Protein abundance in DMSO-treated human Jurkat T cells (rows 1–265 of 3714)

Jurkat cells are a human acute T-cell leukemia line widely used as a model of T lymphocytes. These cells were grown in suspension and given only the DMSO vehicle, so they serve as the untreated reference for a study of small-molecule electrophiles. Whole-cell lysates were digested and measured by label-free mass spectrometry.

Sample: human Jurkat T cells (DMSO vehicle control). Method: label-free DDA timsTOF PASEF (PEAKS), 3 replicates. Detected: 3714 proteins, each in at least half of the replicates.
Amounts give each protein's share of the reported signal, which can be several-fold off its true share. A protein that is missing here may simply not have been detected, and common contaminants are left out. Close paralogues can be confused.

1. Glyceraldehyde-3-phosphate dehydrogenase (GAPDH) [P04406]	2.3%
2. 60 kDa heat shock protein, mitochondrial (HSPD1) [P10809]	1.7%
3. Heat shock cognate 71 kDa protein (HSPA8) [P11142]	1.6%
4. Alpha-enolase (ENO1) [P06733]	1.5%
5. Elongation factor 2 (EEF2) [P13639]	1.1%
6. Phosphoglycerate kinase 1 (PGK1) [P00558]	0.92%
7. L-lactate dehydrogenase B chain (LDHB) [P07195]	0.91%
8. Myosin-9 (MYH9) [P35579]	0.82%
9. Heat shock protein HSP 90-alpha (HSP90AA1) [P07900]	0.71%
10. Heterogeneous nuclear ribonucleoproteins A2/B1 (HNRNPA2B1) [P22626]	0.71%
11. Pyruvate kinase PKM (PKM) [P14618]	0.71%
12. Transketolase (TKT) [P29401]	0.68%
13. T-complex protein 1 subunit theta (CCT8) [P50990]	0.67%
14. L-lactate dehydrogenase A chain (LDHA) [P00338]	0.65%
15. Moesin (MSN) [P26038]	0.63%
16. Cofilin-1 (CFL1) [P23528]	0.59%
17. Glucose-6-phosphate isomerase (GPI) [P06744]	0.58%
18. Elongation factor 1-alpha 1 (EEF1A1) [P68104]	0.58%
19. Heat shock protein HSP 90-beta (HSP90AB1) [P08238]	0.56%
20. Thymosin beta-4 (TMSB4X) [P62328]	0.56%
21. Stress-70 protein, mitochondrial (HSPA9) [P38646]	0.54%
22. Nucleolin (NCL) [P19338]	0.54%
23. Transitional endoplasmic reticulum ATPase (VCP) [P55072]	0.53%
24. Stress-induced-phosphoprotein 1 (STIP1) [P31948]	0.53%
25. Plastin-2 (LCP1) [P13796]	0.53%
26. 10 kDa heat shock protein, mitochondrial (HSPE1) [P61604]	0.51%
27. T-complex protein 1 subunit epsilon (CCT5) [P48643]	0.48%
28. Peroxiredoxin-1 (PRDX1) [Q06830]	0.48%
29. Heterogeneous nuclear ribonucleoprotein U (HNRNPU) [Q00839]	0.47%
30. T-complex protein 1 subunit delta (CCT4) [P50991]	0.47%
31. Fructose-bisphosphate aldolase A (ALDOA) [P04075]	0.47%
32. High mobility group protein B1 (HMGB1) [P09429]	0.47%
33. T-complex protein 1 subunit zeta (CCT6A) [P40227]	0.45%
34. Peptidyl-prolyl cis-trans isomerase A (PPIA) [P62937]	0.44%
35. Bifunctional purine biosynthesis protein ATIC (ATIC) [P31939]	0.43%
36. T-complex protein 1 subunit beta (CCT2) [P78371]	0.43%
37. Coronin-1A (CORO1A) [P31146]	0.43%
38. Histone H4 (H4C1) [P62805]	0.43%
39. T-complex protein 1 subunit alpha (TCP1) [P17987]	0.42%
40. Histone H1.5 (H1-5) [P16401]	0.42%
41. Profilin-1 (PFN1) [P07737]	0.41%
42. X-ray repair cross-complementing protein 6 (XRCC6) [P12956]	0.4%
43. 14-3-3 protein epsilon (YWHAE) [P62258]	0.39%
44. Nucleophosmin (NPM1) [P06748]	0.38%
45. ATP synthase F(1) complex subunit alpha, mitochondrial (ATP5F1A) [P25705]	0.35%
46. Stathmin (STMN1) [P16949]	0.35%
47. Heterogeneous nuclear ribonucleoprotein A3 (HNRNPA3) [P51991]	0.34%
48. Heterogeneous nuclear ribonucleoprotein A1 (HNRNPA1) [P09651]	0.34%
49. Small ribosomal subunit protein eS19 (RPS19) [P39019]	0.34%
50. Malate dehydrogenase, mitochondrial (MDH2) [P40926]	0.34%
51. Vimentin (VIM) [P08670]	0.34%
52. 14-3-3 protein zeta/delta (YWHAZ) [P63104]	0.33%
53. Small ribosomal subunit protein eS1 (RPS3A) [P61247]	0.33%
54. Endoplasmic reticulum chaperone BiP (HSPA5) [P11021]	0.32%
55. Adenosine deaminase (ADA) [P00813]	0.32%
56. ATP synthase F(1) complex subunit beta, mitochondrial (ATP5F1B) [P06576]	0.32%
57. Heterogeneous nuclear ribonucleoprotein M (HNRNPM) [P52272]	0.31%
58. Isocitrate dehydrogenase [NADP], mitochondrial (IDH2) [P48735]	0.31%
59. Spectrin alpha chain, non-erythrocytic 1 (SPTAN1) [Q13813]	0.31%
60. X-ray repair cross-complementing protein 5 (XRCC5) [P13010]	0.31%
61. Small ribosomal subunit protein eS12 (RPS12) [P25398]	0.31%
62. Bifunctional phosphoribosylaminoimidazole carboxylase/phosphoribosylaminoimidazole succinocarboxamide synthetase (PAICS) [P22234]	0.29%
63. T-complex protein 1 subunit gamma (CCT3) [P49368]	0.29%
64. Large ribosomal subunit protein P2 (RPLP2) [P05387]	0.29%
65. GTP-binding nuclear protein Ran (RAN) [P62826]	0.29%
66. Filamin-A (FLNA) [P21333]	0.29%
67. Large ribosomal subunit protein uL4 (RPL4) [P36578]	0.29%
68. Large ribosomal subunit protein uL2 (RPL8) [P62917]	0.27%
69. Triosephosphate isomerase (TPI1) [P60174]	0.26%
70. Transgelin-2 (TAGLN2) [P37802]	0.26%
71. Small ribosomal subunit protein eS6 (RPS6) [P62753]	0.26%
72. Nucleoside diphosphate kinase B (NME2) [P22392]	0.25%
73. Glutathione S-transferase P (GSTP1) [P09211]	0.25%
74. Large ribosomal subunit protein uL3 (RPL3) [P39023]	0.25%
75. Heterogeneous nuclear ribonucleoprotein K (HNRNPK) [P61978]	0.25%
76. Lamin-B1 (LMNB1) [P20700]	0.25%
77. Rab GDP dissociation inhibitor beta (GDI2) [P50395]	0.25%
78. Heat shock protein 105 kDa (HSPH1) [Q92598]	0.25%
79. Calreticulin (CALR) [P27797]	0.25%
80. Ubiquitin-like modifier-activating enzyme 1 (UBA1) [P22314]	0.24%
81. Heterogeneous nuclear ribonucleoprotein D0 (HNRNPD) [Q14103]	0.24%
82. Fatty acid-binding protein 5 (FABP5) [Q01469]	0.24%
83. Proliferation-associated protein 2G4 (PA2G4) [Q9UQ80]	0.24%
84. Endoplasmin (HSP90B1) [P14625]	0.23%
85. Actin, alpha cardiac muscle 1 (ACTC1) [P68032]	0.23%
86. Tubulin beta chain (TUBB) [P07437]	0.23%
87. Large ribosomal subunit protein eL13 (RPL13) [P26373]	0.23%
88. WD repeat-containing protein 1 (WDR1) [O75083]	0.23%
89. 14-3-3 protein theta (YWHAQ) [P27348]	0.23%
90. Adenylyl cyclase-associated protein 1 (CAP1) [Q01518]	0.23%
91. Large ribosomal subunit protein uL18 (RPL5) [P46777]	0.23%
92. Actin, cytoplasmic 1 (ACTB) [P60709]	0.21%
93. Matrin-3 (MATR3) [P43243]	0.21%
94. Protein disulfide-isomerase A3 (PDIA3) [P30101]	0.21%
95. ATP-dependent RNA helicase A (DHX9) [Q08211]	0.21%
96. Peroxiredoxin-2 (PRDX2) [P32119]	0.21%
97. Trifunctional purine biosynthetic protein adenosine-3 (GART) [P22102]	0.21%
98. Nuclear autoantigenic sperm protein (NASP) [P49321]	0.21%
99. High mobility group protein B2 (HMGB2) [P26583]	0.2%
100. Elongation factor 1-beta (EEF1B2) [P24534]	0.2%
101. Talin-1 (TLN1) [Q9Y490]	0.2%
102. Calcyclin-binding protein (CACYBP) [Q9HB71]	0.2%
103. Ezrin (EZR) [P15311]	0.2%
104. Eukaryotic initiation factor 4A-I (EIF4A1) [P60842]	0.2%
105. Heterogeneous nuclear ribonucleoprotein D-like (HNRNPDL) [O14979]	0.19%
106. Small ribosomal subunit protein eS7 (RPS7) [P62081]	0.19%
107. ATP-citrate synthase (ACLY) [P53396]	0.19%
108. Heat shock 70 kDa protein 4 (HSPA4) [P34932]	0.19%
109. Large ribosomal subunit protein eL8 (RPL7A) [P62424]	0.19%
110. Annexin A6 (ANXA6) [P08133]	0.18%
111. Small ribosomal subunit protein eS8 (RPS8) [P62241]	0.18%
112. Poly [ADP-ribose] polymerase 1 (PARP1) [P09874]	0.18%
113. Large ribosomal subunit protein uL10 (RPLP0) [P05388]	0.18%
114. Heterogeneous nuclear ribonucleoprotein F (HNRNPF) [P52597]	0.18%
115. Eukaryotic translation initiation factor 5A-1 (EIF5A) [P63241]	0.18%
116. Rho GDP-dissociation inhibitor 2 (ARHGDIB) [P52566]	0.17%
117. Actin, cytoplasmic 2 (ACTG1) [P63261]	0.17%
118. Inosine-5'-monophosphate dehydrogenase 2 (IMPDH2) [P12268]	0.17%
119. Spectrin beta chain, non-erythrocytic 1 (SPTBN1) [Q01082]	0.17%
120. Small ribosomal subunit protein uS7 (RPS5) [P46782]	0.17%
121. T-complex protein 1 subunit eta (CCT7) [Q99832]	0.17%
122. Peptidyl-prolyl cis-trans isomerase FKBP4 (FKBP4) [Q02790]	0.16%
123. Small ribosomal subunit protein uS17 (RPS11) [P62280]	0.16%
124. Serine/arginine-rich splicing factor 2 (SRSF2) [Q01130]	0.16%
125. Histone H1.2 (H1-2) [P16403]	0.16%
126. Small ribosomal subunit protein uS5 (RPS2) [P15880]	0.16%
127. SERPINE1 mRNA-binding protein 1 (SERBP1) [Q8NC51]	0.16%
128. Heterogeneous nuclear ribonucleoprotein L (HNRNPL) [P14866]	0.16%
129. Adenosine 5'-monophosphoramidase HINT1 (HINT1) [P49773]	0.16%
130. Large ribosomal subunit protein eL19 (RPL19) [P84098]	0.16%
131. Lupus La protein (SSB) [P05455]	0.16%
132. Large ribosomal subunit protein uL15 (RPL27A) [P46776]	0.16%
133. Probable ATP-dependent RNA helicase DDX5 (DDX5) [P17844]	0.16%
134. Nucleoside diphosphate kinase A (NME1) [P15531]	0.15%
135. Splicing factor U2AF 65 kDa subunit (U2AF2) [P26368]	0.15%
136. Polypyrimidine tract-binding protein 1 (PTBP1) [P26599]	0.15%
137. 14-3-3 protein gamma (YWHAG) [P61981]	0.15%
138. Glutathione S-transferase omega-1 (GSTO1) [P78417]	0.15%
139. Clathrin heavy chain 1 (CLTC) [Q00610]	0.15%
140. Barrier-to-autointegration factor (BANF1) [O75531]	0.15%
141. Cytosolic acyl coenzyme A thioester hydrolase (ACOT7) [O00154]	0.15%
142. Small ribosomal subunit protein eS21 (RPS21) [P63220]	0.15%
143. Small ribosomal subunit protein uS3 (RPS3) [P23396]	0.15%
144. Costars family protein ABRACL (ABRACL) [Q9P1F3]	0.15%
145. Protein disulfide-isomerase (P4HB) [P07237]	0.15%
146. Activated RNA polymerase II transcriptional coactivator p15 (SUB1) [P53999]	0.15%
147. Thymosin beta-10 (TMSB10) [P63313]	0.15%
148. Cullin-associated NEDD8-dissociated protein 1 (CAND1) [Q86VP6]	0.15%
149. Small nuclear ribonucleoprotein Sm D2 (SNRPD2) [P62316]	0.14%
150. Thioredoxin (TXN) [P10599]	0.14%
151. Small ribosomal subunit protein uS2 (RPSA) [P08865]	0.14%
152. Large ribosomal subunit protein eL29 (RPL29) [P47914]	0.14%
153. Nuclear migration protein nudC (NUDC) [Q9Y266]	0.14%
154. Splicing factor, proline- and glutamine-rich (SFPQ) [P23246]	0.14%
155. Filamin-B (FLNB) [O75369]	0.14%
156. Tropomyosin alpha-4 chain (TPM4) [P67936]	0.14%
157. Bifunctional glutamate/proline--tRNA ligase (EPRS1) [P07814]	0.14%
158. Transcription intermediary factor 1-beta (TRIM28) [Q13263]	0.14%
159. Histone H1.4 (H1-4) [P10412]	0.14%
160. Small ribosomal subunit protein uS10 (RPS20) [P60866]	0.14%
161. Malate dehydrogenase, cytoplasmic (MDH1) [P40925]	0.14%
162. Inorganic pyrophosphatase (PPA1) [Q15181]	0.14%
163. C-1-tetrahydrofolate synthase, cytoplasmic (MTHFD1) [P11586]	0.14%
164. DNA replication licensing factor MCM6 (MCM6) [Q14566]	0.14%
165. Large ribosomal subunit protein uL1 (RPL10A) [P62906]	0.14%
166. Large ribosomal subunit protein uL30 (RPL7) [P18124]	0.14%
167. Signal recognition particle 14 kDa protein (SRP14) [P37108]	0.14%
168. Annexin A1 (ANXA1) [P04083]	0.13%
169. Coactosin-like protein (COTL1) [Q14019]	0.13%
170. Peroxiredoxin-5, mitochondrial (PRDX5) [P30044]	0.13%
171. Large ribosomal subunit protein uL16 (RPL10) [P27635]	0.13%
172. Large ribosomal subunit protein eL27 (RPL27) [P61353]	0.13%
173. Phosphoglycerate mutase 1 (PGAM1) [P18669]	0.13%
174. Small ribosomal subunit protein RACK1 (RACK1) [P63244]	0.13%
175. Proteasome activator complex subunit 2 (PSME2) [Q9UL46]	0.13%
176. DNA repair nuclease/redox regulator APEX1 (APEX1) [P27695]	0.13%
177. Large ribosomal subunit protein eL15 (RPL15) [P61313]	0.13%
178. Proteasome activator complex subunit 1 (PSME1) [Q06323]	0.13%
179. Protein diaphanous homolog 1 (DIAPH1) [O60610]	0.12%
180. Small ribosomal subunit protein eS28 (RPS28) [P62857]	0.12%
181. Far upstream element-binding protein 2 (KHSRP) [Q92945]	0.12%
182. Chloride intracellular channel protein 1 (CLIC1) [O00299]	0.12%
183. Histone H1.3 (H1-3) [P16402]	0.12%
184. Ubiquitin carboxyl-terminal hydrolase 14 (USP14) [P54578]	0.12%
185. ATP-dependent RNA helicase DDX1 (DDX1) [Q92499]	0.12%
186. Importin subunit beta-1 (KPNB1) [Q14974]	0.12%
187. Large ribosomal subunit protein uL22 (RPL17) [P18621]	0.12%
188. Small ribosomal subunit protein uS15 (RPS13) [P62277]	0.12%
189. KH domain-containing, RNA-binding, signal transduction-associated protein 1 (KHDRBS1) [Q07666]	0.12%
190. Ran-specific GTPase-activating protein (RANBP1) [P43487]	0.12%
191. Prostaglandin E synthase 3 (PTGES3) [Q15185]	0.12%
192. SUMO-conjugating enzyme UBC9 (UBE2I) [P63279]	0.12%
193. Microtubule-associated protein RP/EB family member 1 (MAPRE1) [Q15691]	0.12%
194. Splicing factor 3B subunit 1 (SF3B1) [O75533]	0.12%
195. Elongation factor 1-gamma (EEF1G) [P26641]	0.12%
196. Alanine--tRNA ligase, cytoplasmic (AARS1) [P49588]	0.12%
197. Alcohol dehydrogenase class-3 (ADH5) [P11766]	0.12%
198. Small ribosomal subunit protein uS9 (RPS16) [P62249]	0.12%
199. Large ribosomal subunit protein uL23 (RPL23A) [P62750]	0.11%
200. Non-POU domain-containing octamer-binding protein (NONO) [Q15233]	0.11%
201. Staphylococcal nuclease domain-containing protein 1 (SND1) [Q7KZF4]	0.11%
202. DNA replication licensing factor MCM4 (MCM4) [P33991]	0.11%
203. Proteasome subunit alpha type-6 (PSMA6) [P60900]	0.11%
204. Small ribosomal subunit protein eS17 (RPS17) [P08708]	0.11%
205. D-3-phosphoglycerate dehydrogenase (PHGDH) [O43175]	0.11%
206. Rho GDP-dissociation inhibitor 1 (ARHGDIA) [P52565]	0.11%
207. AH receptor-interacting protein (AIP) [O00170]	0.11%
208. Protein disulfide-isomerase A4 (PDIA4) [P13667]	0.11%
209. Adenosylhomocysteinase (AHCY) [P23526]	0.11%
210. Large ribosomal subunit protein eL22 (RPL22) [P35268]	0.11%
211. Large ribosomal subunit protein eL30 (RPL30) [P62888]	0.11%
212. Proteasome subunit beta type-7 (PSMB7) [Q99436]	0.11%
213. DNA replication licensing factor MCM3 (MCM3) [P25205]	0.11%
214. SH3 domain-binding glutamic acid-rich-like protein 3 (SH3BGRL3) [Q9H299]	0.11%
215. Glutaredoxin-3 (GLRX3) [O76003]	0.11%
216. Large ribosomal subunit protein uL29 (RPL35) [P42766]	0.11%
217. Large ribosomal subunit protein eL32 (RPL32) [P62910]	0.1%
218. Small ribosomal subunit protein uS12 (RPS23) [P62266]	0.1%
219. Large ribosomal subunit protein eL18 (RPL18) [Q07020]	0.1%
220. Large ribosomal subunit protein uL5 (RPL11) [P62913]	0.1%
221. Myosin-10 (MYH10) [P35580]	0.1%
222. DNA damage-binding protein 1 (DDB1) [Q16531]	0.1%
223. Acidic leucine-rich nuclear phosphoprotein 32 family member A (ANP32A) [P39687]	0.1%
224. Peptidyl-prolyl cis-trans isomerase FKBP1A (FKBP1A) [P62942]	0.1%
225. Large ribosomal subunit protein uL13 (RPL13A) [P40429]	0.1%
226. Small ribosomal subunit protein eS24 (RPS24) [P62847]	0.1%
227. Small nuclear ribonucleoprotein Sm D3 (SNRPD3) [P62318]	0.1%
228. FACT complex subunit SSRP1 (SSRP1) [Q08945]	0.1%
229. Protein SET (SET) [Q01105]	0.1%
230. Small ribosomal subunit protein uS13 (RPS18) [P62269]	0.1%
231. Serine/threonine-protein phosphatase 2A 65 kDa regulatory subunit A alpha isoform (PPP2R1A) [P30153]	0.1%
232. Large ribosomal subunit protein eL34 (RPL34) [P49207]	0.098%
233. Myosin light polypeptide 6 (MYL6) [P60660]	0.098%
234. Activator of 90 kDa heat shock protein ATPase homolog 1 (AHSA1) [O95433]	0.098%
235. Prothymosin alpha (PTMA) [P06454]	0.097%
236. Splicing factor 3B subunit 3 (SF3B3) [Q15393]	0.097%
237. 26S proteasome regulatory subunit 7 (PSMC2) [P35998]	0.097%
238. ADP-sugar pyrophosphatase (NUDT5) [Q9UKK9]	0.096%
239. F-actin-capping protein subunit alpha-1 (CAPZA1) [P52907]	0.096%
240. Small ribosomal subunit protein uS11 (RPS14) [P62263]	0.096%
241. Phosphatidylethanolamine-binding protein 1 (PEBP1) [P30086]	0.095%
242. Parkinson disease protein 7 (PARK7) [Q99497]	0.094%
243. Heat shock 70 kDa protein 1A (HSPA1A) [P0DMV8]	0.093%
244. Gamma-interferon-inducible protein 16 (IFI16) [Q16666]	0.093%
245. Caprin-1 (CAPRIN1) [Q14444]	0.093%
246. Dolichyl-diphosphooligosaccharide--protein glycosyltransferase subunit 1 (RPN1) [P04843]	0.093%
247. Nascent polypeptide-associated complex subunit alpha, muscle-specific form (NACA) [E9PAV3]	0.091%
248. Hypoxia up-regulated protein 1 (HYOU1) [Q9Y4L1]	0.091%
249. S-formylglutathione hydrolase (ESD) [P10768]	0.09%
250. Protein RCC2 (RCC2) [Q9P258]	0.089%
251. Small ribosomal subunit protein uS4 (RPS9) [P46781]	0.089%
252. Small ribosomal subunit protein eS25 (RPS25) [P62851]	0.089%
253. Heterogeneous nuclear ribonucleoprotein Q (SYNCRIP) [O60506]	0.089%
254. Large ribosomal subunit protein eL28 (RPL28) [P46779]	0.089%
255. Complement component 1 Q subcomponent-binding protein, mitochondrial (C1QBP) [Q07021]	0.089%
256. Lysine--tRNA ligase (KARS1) [Q15046]	0.089%
257. Glyoxalase domain-containing protein 4 (GLOD4) [Q9HC38]	0.088%
258. GMP synthase [glutamine-hydrolyzing] (GMPS) [P49915]	0.088%
259. Lactoylglutathione lyase (GLO1) [Q04760]	0.087%
260. Heterogeneous nuclear ribonucleoprotein R (HNRNPR) [O43390]	0.086%
261. 116 kDa U5 small nuclear ribonucleoprotein component (EFTUD2) [Q15029]	0.086%
262. Non-selective voltage-gated ion channel VDAC1 (VDAC1) [P21796]	0.086%
263. Phenylalanine--tRNA ligase beta subunit (FARSB) [Q9NSD9]	0.086%
264. Splicing factor 3A subunit 3 (SF3A3) [Q12874]	0.086%
265. DNA-dependent protein kinase catalytic subunit (PRKDC) [P78527]	0.086%

Glycolytic enzymes, cytosolic and mitochondrial chaperones, and the CCT chaperonin subunits make up much of the top of the list, as in most proliferating cell lines. Leukocyte cytoskeletal proteins such as plastin-2 (LCP1), coronin-1A and moesin rank highly, in keeping with a lymphoid origin.